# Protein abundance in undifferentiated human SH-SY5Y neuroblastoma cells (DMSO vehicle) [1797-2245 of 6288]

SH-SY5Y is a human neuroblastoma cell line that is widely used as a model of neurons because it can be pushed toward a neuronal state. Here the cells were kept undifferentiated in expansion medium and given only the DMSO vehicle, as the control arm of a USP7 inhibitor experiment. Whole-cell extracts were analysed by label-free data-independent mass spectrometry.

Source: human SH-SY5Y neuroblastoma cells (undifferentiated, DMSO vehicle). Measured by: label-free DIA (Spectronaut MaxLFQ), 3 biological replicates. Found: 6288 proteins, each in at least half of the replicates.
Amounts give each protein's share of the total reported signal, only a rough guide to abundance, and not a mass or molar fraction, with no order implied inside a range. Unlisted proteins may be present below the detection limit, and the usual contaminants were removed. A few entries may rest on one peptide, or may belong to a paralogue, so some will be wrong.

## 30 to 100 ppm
Mth938 domain-containing protein (AAMDC); Angio-associated migratory cell protein (AAMP); Alanine--tRNA ligase, mitochondrial (AARS2); Alanyl-tRNA editing protein Aarsd1 (AARSD1); Palmitoyl-protein thioesterase ABHD10, mitochondrial (ABHD10); Abl interactor 1 (ABI1); Acetyl-CoA carboxylase 1 (ACACA); Aminoacylase-1 (ACY1); Beta-adducin (ADD2); 2-aminoethanethiol dioxygenase (ADO); Aflatoxin B1 aldehyde reductase member 2 (AKR7A2); AP-1 complex subunit beta-1 (AP1B1); AP-2 complex subunit sigma (AP2S1); MICOS complex subunit MIC27 (APOOL); DCC-interacting protein 13-alpha (APPL1); DCC-interacting protein 13-beta (APPL2); Arfaptin-1 (ARFIP1).
Rho GTPase-activating protein 35 (ARHGAP35); ADP-ribosylation factor-like protein 1 (ARL1); ADP-ribosylation factor-like protein 2 (ARL2); PRA1 family protein 3 (ARL6IP5); Actin-related protein 2/3 complex subunit 1A (ARPC1A); Actin-related protein 2/3 complex subunit 1B (ARPC1B); Argininosuccinate lyase (ASL); Aspartyl/asparaginyl beta-hydroxylase (ASPH); ATPase family AAA domain-containing protein 2 (ATAD2); Sodium/potassium-transporting ATPase subunit beta-3 (ATP1B3); Plasma membrane calcium-transporting ATPase 1 (ATP2B1); V-type proton ATPase subunit G 1 (ATP6V1G1); V-type proton ATPase subunit H (ATP6V1H); BAG family molecular chaperone regulator 2 (BAG2); Bromodomain adjacent to zinc finger domain protein 1A (BAZ1A); B-cell lymphoma/leukemia 10 (BCL10); Bleomycin hydrolase (BLMH).
Ribosome biogenesis protein BRX1 homolog (BRIX1); TATA-binding protein-associated factor 172 (BTAF1); Caspase-3 (CASP3); Cell division cycle protein 27 homolog (CDC27); Pre-mRNA-processing factor 17 (CDC40); Serine/threonine-protein kinase MRCK beta (CDC42BPB); CDK5 regulatory subunit-associated protein 3 (CDK5RAP3); CDKN2A-interacting protein (CDKN2AIP); Chromodomain-helicase-DNA-binding protein 1-like (CHD1L); Chromodomain-helicase-DNA-binding protein 8 (CHD8); Charged multivesicular body protein 7 (CHMP7); CAP-Gly domain-containing linker protein 2 (CLIP2); Putative lipid scramblase CLPTM1 (CLPTM1); N-acylneuraminate cytidylyltransferase (CMAS); Protein canopy homolog 3 (CNPY3); Contactin-1 (CNTN1); Cytochrome c oxidase assembly factor 3 homolog, mitochondrial (COA3).
Cytochrome c oxidase assembly factor 6 homolog (COA6); Ubiquinone biosynthesis protein COQ9, mitochondrial (COQ9); Coronin-1A (CORO1A); Probable serine carboxypeptidase CPVL (CPVL); Capping protein-inhibiting regulator of actin dynamics (CRACD); Tyrosine-protein kinase CSK (CSK); CTD small phosphatase-like protein 2 (CTDSPL2); CTTNBP2 N-terminal-like protein (CTTNBP2NL); Pre-mRNA-splicing factor CWC22 homolog (CWC22); Cytochrome b5 type B (CYB5B); Aspartate--tRNA ligase, mitochondrial (DARS2); Lipoamide acyltransferase component of branched-chain alpha-keto acid dehydrogenase complex, mitochondrial (DBT); Protocadherin-16 (DCHS1); Deoxycytidine kinase (DCK); DCN1-like protein 1 (DCUN1D1); Protein DDI1 homolog 2 (DDI2); Probable ATP-dependent RNA helicase DDX20 (DDX20).
ATP-dependent RNA helicase DDX24 (DDX24); ATP-dependent RNA helicase DDX54 (DDX54); ATP-dependent RNA helicase DHX8 (DHX8); DnaJ homolog subfamily C member 13 (DNAJC13); DNA (cytosine-5)-methyltransferase 3A (DNMT3A); Deoxynucleotidyltransferase terminal-interacting protein 2 (DNTTIP2); Dolichol-phosphate mannosyltransferase subunit 3 (DPM3); Protein Dr1 (DR1); Dr1-associated corepressor (DRAP1); Enhancer of mRNA-decapping protein 3 (EDC3); Elongation factor-like GTPase 1 (EFL1); Egl nine homolog 1 (EGLN1); Histone-lysine N-methyltransferase EHMT2 (EHMT2); Interferon-induced, double-stranded RNA-activated protein kinase (EIF2AK2); Eukaryotic translation initiation factor 3 subunit M (EIF3M); Zinc phosphodiesterase ELAC protein 2 (ELAC2); Elongator complex protein 3 (ELP3).
ER membrane protein complex subunit 2 (EMC2); Enolase-phosphatase E1 (ENOPH1); Epidermal growth factor receptor substrate 15 (EPS15); Exocyst complex component 1 (EXOC1); Exocyst complex component 2 (EXOC2); Exocyst complex component 3 (EXOC3); Exocyst complex component 7 (EXOC7); Exosome complex component RRP41 (EXOSC4); Exosome complex component RRP43 (EXOSC8); Oxaloacetate tautomerase FAHD1, mitochondrial (FAHD1); Protein FAM3C (FAM3C); Protein FAM53C (FAM53C); FERM, ARHGEF and pleckstrin domain-containing protein 1 (FARP1); Pre-mRNA 3'-end-processing factor FIP1 (FIP1L1); Peptidyl-prolyl cis-trans isomerase FKBP5 (FKBP5); Protein flightless-1 homolog (FLII); FLYWCH family member 2 (FLYWCH2).
Fibronectin (FN1); Formin-binding protein 1-like (FNBP1L); Protein farnesyltransferase/geranylgeranyltransferase type-1 subunit alpha (FNTA); FAD-dependent oxidoreductase domain-containing protein 1 (FOXRED1); RNA-binding protein FXR2 (FXR2); Galactokinase (GALK1); GAS2-like protein 2 (GAS2L2); GRB10-interacting GYF protein 2 (GIGYF2); ARF GTPase-activating protein GIT1 (GIT1); Mannose-1-phosphate guanylyltransferase catalytic subunit beta (GMPPB); Guanine nucleotide-binding protein subunit beta-4 (GNB4); Bifunctional UDP-N-acetylglucosamine 2-epimerase/N-acetylmannosamine kinase (GNE); Golgin subfamily A member 2 (GOLGA2); Golgi integral membrane protein 4 (GOLIM4); Growth factor receptor-bound protein 2 (GRB2); Glutathione S-transferase Mu 2 (GSTM2); Transcription initiation factor IIB (GTF2B).
General transcription factor 3C polypeptide 2 (GTF3C2); General transcription factor 3C polypeptide 4 (GTF3C4); General transcription factor 3C polypeptide 5 (GTF3C5); readthrough, 40S ribosomal protein S15a (H3BN98); Histidine--tRNA ligase, mitochondrial (HARS2); Histone acetyltransferase type B catalytic subunit (HAT1); HAUS augmin-like complex subunit 6 (HAUS6); Haloacid dehalogenase-like hydrolase domain-containing protein 2 (HDHD2); Probable E3 ubiquitin-protein ligase HERC4 (HERC4); 3-hydroxyisobutyryl-CoA hydrolase, mitochondrial (HIBCH); Huntingtin-interacting protein 1 (HIP1); High mobility group protein 20A (HMG20A); Hydroxymethylglutaryl-CoA synthase, cytoplasmic (HMGCS1); Heterogeneous nuclear ribonucleoprotein H2 (HNRNPH2); Heterogeneous nuclear ribonucleoprotein L-like (HNRNPLL); Very-long-chain 3-oxoacyl-CoA reductase (HSD17B12); Hydroxysteroid dehydrogenase-like protein 2 (HSDL2).
Heat shock 70 kDa protein 14 (HSPA14); Isocitrate dehydrogenase [NAD] subunit beta, mitochondrial (IDH3B); Intraflagellar transport protein 27 homolog (IFT27); Scaffold protein ILK (ILK); Integrator complex subunit 1 (INTS1); Integrator complex subunit 13 (INTS13); Integrator complex subunit 3 (INTS3); Ras GTPase-activating-like protein IQGAP3 (IQGAP3); Interferon regulatory factor 2-binding protein 1 (IRF2BP1); IST1 homolog (IST1); Integrin beta-6 (ITGB6); Inosine triphosphate pyrophosphatase (ITPA); Inositol 1,4,5-trisphosphate-gated calcium channel ITPR1 (ITPR1); Protein IWS1 homolog (IWS1); Junction plakoglobin (JUP); KN motif and ankyrin repeat domain-containing protein 2 (KANK2); Katanin p60 ATPase-containing subunit A1 (KATNA1).
Lysine-specific demethylase 3B (KDM3B); Kinase D-interacting substrate of 220 kDa (KIDINS220); Kinetochore-associated protein 1 (KNTC1); Importin subunit alpha-7 (KPNA6); Ragulator complex protein LAMTOR3 (LAMTOR3); Ribosomal biogenesis protein LAS1L (LAS1L); LEM domain-containing protein 2 (LEMD2); LIM domain-containing protein 2 (LIMD2); Protein LTV1 homolog (LTV1); Luc7-like protein 3 (LUC7L3); Leucine zipper protein 1 (LUZP1); Protein LZIC (LZIC); Mesencephalic astrocyte-derived neurotrophic factor (MANF); Amine oxidase [flavin-containing] A (MAOA); Microtubule-associated protein 1A (MAP1A); Microtubule-associated protein 1S (MAP1S); Dual specificity mitogen-activated protein kinase kinase 2 (MAP2K2).
Mitogen-activated protein kinase kinase kinase kinase 4 (MAP4K4); Methyl-CpG-binding domain protein 3 (MBD3); Methylcrotonoyl-CoA carboxylase subunit alpha, mitochondrial (MCCC1); NADP-dependent malic enzyme (ME1); 7SK snRNA methylphosphate capping enzyme (MEPCE); Methionine aminopeptidase 2 (METAP2); Mitofusin-1 (MFN1); Methylmalonyl-CoA mutase, mitochondrial (MMUT); MOB kinase activator 1B (MOB1B/MOB1A); Mortality factor 4-like protein 1 (MORF4L1); Helicase MOV-10 (MOV10); Mannose-P-dolichol utilization defect 1 protein (MPDU1); 3-mercaptopyruvate sulfurtransferase (MPST); Large ribosomal subunit protein uL1m (MRPL1); Large ribosomal subunit protein uL13m (MRPL13); Large ribosomal subunit protein bL21m (MRPL21); Large ribosomal subunit protein uL22m (MRPL22).
Large ribosomal subunit protein uL23m (MRPL23); Large ribosomal subunit protein mL37 (MRPL37); Large ribosomal subunit protein mL38 (MRPL38); Large ribosomal subunit protein mL41 (MRPL41); Large ribosomal subunit protein mL43 (MRPL43); Large ribosomal subunit protein mL50 (MRPL50); Small ribosomal subunit protein mS40 (MRPS18B); Small ribosomal subunit protein bS1m (MRPS28); Small ribosomal subunit protein uS7m (MRPS7); Metastasis-associated protein MTA1 (MTA1); Monofunctional C1-tetrahydrofolate synthase, mitochondrial (MTHFD1L); Serine/threonine-protein kinase mTOR (MTOR); Metaxin-1 (MTX1); Unconventional myosin-VI (MYO6); Nucleus accumbens-associated protein 1 (NACC1); N-acetylneuraminate-9-phosphate synthase (NANS); Nuclear cap-binding protein subunit 2 (NCBP2).
Nuclear cap-binding protein subunit 3 (NCBP3); Nuclear receptor corepressor 1 (NCOR1); Nicastrin (NCSTN); NADH dehydrogenase [ubiquinone] 1 alpha subcomplex subunit 10, mitochondrial (NDUFA10); NADH dehydrogenase [ubiquinone] 1 alpha subcomplex subunit 13 (NDUFA13); NADH dehydrogenase [ubiquinone] 1 alpha subcomplex subunit 2 (NDUFA2); NADH dehydrogenase [ubiquinone] 1 beta subcomplex subunit 1 (NDUFB1); NADH dehydrogenase [ubiquinone] 1 beta subcomplex subunit 8, mitochondrial (NDUFB8); NADH dehydrogenase [ubiquinone] 1 subunit C2 (NDUFC2); NADH dehydrogenase [ubiquinone] iron-sulfur protein 7, mitochondrial (NDUFS7); Adaptin ear-binding coat-associated protein 2 (NECAP2); Neurofilament light polypeptide (NEFL); Neurofilament medium polypeptide (NEFM); Serine/threonine-protein kinase Nek9 (NEK9); Negative elongation factor A (NELFA); H/ACA ribonucleoprotein complex subunit 2 (NHP2); Glycylpeptide N-tetradecanoyltransferase 1 (NMT1).
Nucleolar complex protein 3 homolog (NOC3L); Nuclear respiratory factor 1 (NRF1); Neurogranin (NRGN); 28S rRNA (cytosine-C(5))-methyltransferase (NSUN5); Cytosolic purine 5'-nucleotidase (NT5C2); Nucleoporin Nup37 (NUP37); Nuclear pore complex protein Nup50 (NUP50); Nucleoporin p54 (NUP54); Nuclear RNA export factor 1 (NXF1); Origin recognition complex subunit 2 (ORC2); Oxysterol-binding protein 1 (OSBP); tRNA N6-adenosine threonylcarbamoyltransferase (OSGEP); Phosphofurin acidic cluster sorting protein 1 (PACS1); RNA polymerase II-associated factor 1 homolog (PAF1); Partitioning defective 3 homolog (PARD3); Choline-phosphate cytidylyltransferase A (PCYT1A); PDZ and LIM domain protein 1 (PDLIM1).
PDZ and LIM domain protein 4 (PDLIM4); Pyruvate dehydrogenase phosphatase regulatory subunit, mitochondrial (PDPR); Peflin (PEF1); Phosphorylated adapter RNA export protein (PHAX); Polyhomeotic-like protein 2 (PHC2); PHD finger protein 3 (PHF3); PHD finger-like domain-containing protein 5A (PHF5A); PHD finger protein 6 (PHF6); Phosphatidylinositol-binding clathrin assembly protein (PICALM); Phosphatidylinositol 3-kinase catalytic subunit type 3 (PIK3C3); Putative phospholipase B-like 2 (PLBD2); Pleckstrin homology domain-containing family A member 6 (PLEKHA6); Protein O-glucosyltransferase 2 (POGLUT2); Protein O-glucosyltransferase 3 (POGLUT3); Pogo transposable element with ZNF domain (POGZ); DNA-directed RNA polymerase III subunit RPC1 (POLR3A); Ribonucleases P/MRP protein subunit POP1 (POP1).
POTE ankyrin domain family member I (POTEI); Protein phosphatase 1A (PPM1A); Protein phosphatase 1F (PPM1F); Serine/threonine-protein phosphatase 2A 56 kDa regulatory subunit gamma isoform (PPP2R5C); Serine/threonine-protein phosphatase 2A 56 kDa regulatory subunit epsilon isoform (PPP2R5E); Serine/threonine-protein phosphatase 4 catalytic subunit (PPP4C); Serine/threonine-protein phosphatase 4 regulatory subunit 2 (PPP4R2); 5'-AMP-activated protein kinase catalytic subunit alpha-1 (PRKAA1); cAMP-dependent protein kinase catalytic subunit beta (PRKACB); cAMP-dependent protein kinase type II-beta regulatory subunit (PRKAR2B); Protein kinase C alpha type (PRKCA); Interferon-inducible double-stranded RNA-dependent protein kinase activator A (PRKRA); Pre-mRNA-splicing factor 38A (PRPF38A); Protein PRRC1 (PRRC1); Proteasome inhibitor PI31 subunit (PSMF1); Small ribosomal subunit protein mS39 (PTCD3); Tyrosine-protein phosphatase non-receptor type 12 (PTPN12).
Pumilio homolog 2 (PUM2); Transcriptional regulator protein Pur-beta (PURB); Pyrroline-5-carboxylate reductase 2 (PYCR2); Dihydropteridine reductase (QDPR); Queuosine 5'-phosphate N-glycosylase/hydrolase (QNG1); Ras-related protein Rab-32 (RAB32); Ras-related protein Rab-4A (RAB4A); Ras-related protein Rab-5A (RAB5A); Ras-related protein Rab-5B (RAB5B); Rab GTPase-activating protein 1 (RABGAP1); Rab-like protein 6 (RABL6); mRNA export factor RAE1 (RAE1); Ras-related protein Rap-2b (RAP2B); RNA binding protein fox-1 homolog 2 (RBFOX2); Splicing factor 45 (RBM17); Pre-mRNA-splicing factor RBM22 (RBM22); Isoform of Q5T8P6, RNA-binding protein 26 (RBM26).
RNA-binding protein 27 (RBM27); Reticulocalbin-3 (RCN3); Retinol dehydrogenase 11 (RDH11); RalBP1-associated Eps domain-containing protein 1 (REPS1); Replication factor C subunit 3 (RFC3); Telomere-associated protein RIF1 (RIF1); Regulator of microtubule dynamics protein 1 (RMDN1); Ribonuclease H2 subunit A (RNASEH2A); Ribonuclease H2 subunit B (RNASEH2B); Rho-associated protein kinase 2 (ROCK2); Large ribosomal subunit protein eL14 (RPL14); Large ribosomal subunit protein eL19 (RPL19); Large ribosomal subunit protein eL33 (RPL35A); Ribosomal protein eL42-like (RPL36AL); Ribosomal protein uL30-like (RPL7L1); Regulation of nuclear pre-mRNA domain-containing protein 2 (RPRD2); Small ribosomal subunit protein eS24 (RPS24).
Ribosomal protein S6 kinase alpha-3 (RPS6KA3); Ribosome biogenesis regulatory protein homolog (RRS1); Ras suppressor protein 1 (RSU1); Reticulon-1 (RTN1); Reticulon-3 (RTN3); Sacsin (SACS); Scaffold attachment factor B2 (SAFB2); Deoxynucleoside triphosphate triphosphohydrolase SAMHD1 (SAMHD1); Histone deacetylase complex subunit SAP130 (SAP130); NAD(+) hydrolase SARM1 (SARM1); Secretory carrier-associated membrane protein 1 (SCAMP1); Saccharopine dehydrogenase-like oxidoreductase (SCCPDH); Sec1 family domain-containing protein 1 (SCFD1); Stromal cell-derived factor 2 (SDF2); Protein transport protein Sec24D (SEC24D); Protein transport protein Sec61 subunit alpha isoform 2 (SEC61A2); Nucleoporin SEH1 (SEH1L).
Selenide, water dikinase 1 (SEPHS1); Serpin B6 (SERPINB6); Splicing factor 3B subunit 4 (SF3B4); Sideroflexin-3 (SFXN3); SLAIN motif-containing protein 2 (SLAIN2); Mitochondrial dicarboxylate carrier (SLC25A10); Mitochondrial glutamate carrier 1 (SLC25A22); SLC35A4 upstream open reading frame protein (SLC35A4); SWI/SNF-related matrix-associated actin-dependent regulator of chromatin subfamily D member 2 (SMARCD2); U4/U6.U5 small nuclear ribonucleoprotein 27 kDa protein (SNRNP27); U1 small nuclear ribonucleoprotein C (SNRPC); Sorting nexin-12 (SNX12); Sorting nexin-27 (SNX27); Sorting nexin-9 (SNX9); Sperm-associated antigen 7 (SPAG7); Cytospin-A (SPECC1L); Spectrin beta chain, non-erythrocytic 2 (SPTBN2).
Serine palmitoyltransferase 1 (SPTLC1); S1 RNA-binding domain-containing protein 1 (SRBD1); Signal recognition particle receptor subunit beta (SRPRB); Serine/arginine repetitive matrix protein 1 (SRRM1); Cohesin subunit SA-1 (STAG1); Isoform of P40763, Signal transducer and activator of transcription (STAT3); Striatin-4 (STRN4); Dolichyl-diphosphooligosaccharide--protein glycosyltransferase subunit STT3B (STT3B); Succinate--CoA ligase [ADP/GDP-forming] subunit alpha, mitochondrial (SUCLG1); SURP and G-patch domain-containing protein 1 (SUGP1); SURP and G-patch domain-containing protein 2 (SUGP2); Synaptogyrin-2 (SYNGR2); Synemin (SYNM); Synaptophysin-like protein 1 (SYPL1); TBC1 domain family member 5 (TBC1D5); Tubulin-specific chaperone C (TBCC); F-box-like/WD repeat-containing protein TBL1XR1 (TBL1XR1).
Transcription factor AP-2-beta (TFAP2B); Homeobox protein TGIF2LX (TGIF2LX); Trans-Golgi network integral membrane protein 2 (TGOLN2); Thrombospondin-4 (THBS4); THO complex subunit 3 (THOC3); THO complex subunit 5 (THOC5); THO complex subunit 6 (THOC6); Thy-1 membrane glycoprotein (THY1); Protein timeless homolog (TIMELESS); Mitochondrial import inner membrane translocase subunit TIM50 (TIMM50); Transmembrane 9 superfamily member 2 (TM9SF2); Transmembrane 9 superfamily member 3 (TM9SF3); Transmembrane protein 126A (TMEM126A); Tropomodulin-3 (TMOD3); Protein disulfide-isomerase TMX3 (TMX3); Mitochondrial import receptor subunit TOM20 homolog (TOMM20); Torsin-1A-interacting protein 2 (TOR1AIP2).
Transcription intermediary factor 1-alpha (TRIM24); Isoform of Q14669, E3 ubiquitin-protein ligase (TRIP12); tRNA (guanine(37)-N(1))-methyltransferase (TRMT5); tRNA (adenine(58)-N(1))-methyltransferase non-catalytic subunit TRM6 (TRMT6); CCA tRNA nucleotidyltransferase 1, mitochondrial (TRNT1); Elongation factor Ts, mitochondrial (TSFM); Testis-specific Y-encoded-like protein 5 (TSPYL5); Tubulin beta-6 chain (TUBB6); Gamma-tubulin complex component 3 (TUBGCP3); Twinfilin-1 (TWF1); Twinfilin-2 (TWF2); Uveal autoantigen with coiled-coil domains and ankyrin repeats (UACA); NEDD8-activating enzyme E1 catalytic subunit (UBA3); Ubiquitin-like modifier-activating enzyme 5 (UBA5); Ubiquitin-associated domain-containing protein 2 (UBAC2); Ubiquitin-conjugating enzyme E2 R2 (UBE2R2); Ubiquitin-conjugating enzyme E2 Z (UBE2Z).
Ubiquitin-protein ligase E3A (UBE3A); Ubiquitin-protein ligase E3C (UBE3C); E3 ubiquitin-protein ligase UBR5 (UBR5); Ubiquitin-related modifier 1 (URM1); Ubiquitin carboxyl-terminal hydrolase 47 (USP47); Ubiquitin carboxyl-terminal hydrolase 9Y (USP9Y); U3 small nucleolar RNA-associated protein 25 homolog (UTP25); Versican core protein (VCAN); Vacuolar protein-sorting-associated protein 25 (VPS25); Vacuolar protein sorting-associated protein 28 homolog (VPS28); Vacuolar protein-sorting-associated protein 36 (VPS36); Vacuolar protein sorting-associated protein 45 (VPS45); Vacuolar protein sorting-associated protein 4B (VPS4B); von Willebrand factor A domain-containing protein 8 (VWA8); Actin-binding protein WASF2 (WASF2); WASH complex subunit 5 (WASHC5); WW domain-binding protein 2 (WBP2).
Isoform of Q9H7D7, WD repeat-containing protein 26 (WDR26); pre-mRNA 3' end processing protein WDR33 (WDR33); WD repeat-containing protein 44 (WDR44); WD repeat-containing protein 82 (WDR82); ATPase WRNIP1 (WRNIP1); Pre-mRNA-splicing regulator WTAP (WTAP); Zinc finger CCCH domain-containing protein 15 (ZC3H15); Zinc finger CCCH domain-containing protein 18 (ZC3H18); Zinc finger MYM-type protein 2 (ZMYM2); Zinc finger protein 428 (ZNF428); Zinc finger protein 512 (ZNF512); Zinc finger protein 638 (ZNF638); Zinc finger Ran-binding domain-containing protein 2 (ZRANB2); Centromere/kinetochore protein zw10 homolog (ZW10).

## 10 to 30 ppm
Cytoplasmic aconitate hydratase (ACO1); Fatty acid CoA ligase Acsl3 (ACSL3); Rho GTPase-activating protein 17 (ARHGAP17); Probable ATP-dependent RNA helicase DDX41 (DDX41); Disks large homolog 1 (DLG1); Eukaryotic translation initiation factor 1A, Y-chromosomal (EIF1AY/EIF1AX); Echinoderm microtubule-associated protein-like 6 (EML6); Endoplasmic reticulum-Golgi intermediate compartment protein 1 (ERGIC1); Exocyst complex component 5 (EXOC5); Ubiquitin-like FUBI-ribosomal protein eS30 fusion protein (FAU); FAD synthase (FLAD1); H/ACA ribonucleoprotein complex subunit 1 (GAR1); Interferon regulatory factor 2-binding protein 2 (IRF2BP2); La-related protein 4B (LARP4B); N(6)-adenosine-methyltransferase catalytic subunit METTL3 (METTL3); Large ribosomal subunit protein uL3m (MRPL3); NADH dehydrogenase [ubiquinone] 1 alpha subcomplex assembly factor 4 (NDUFAF4); NADH dehydrogenase [ubiquinone] 1 beta subcomplex subunit 9 (NDUFB9).
NF-kappa-B-repressing factor (NKRF); Nucleobindin-2 (NUCB2); Plexin-A4 (PLXNA4); Polymerase delta-interacting protein 3 (POLDIP3); Exopolyphosphatase PRUNE1 (PRUNE1); Proteasome subunit beta type-5 (PSMB5); RNA-binding protein 15 (RBM15); Vesicle-associated membrane protein 3 (VAMP3); Vesicle-associated membrane protein 7 (VAMP7).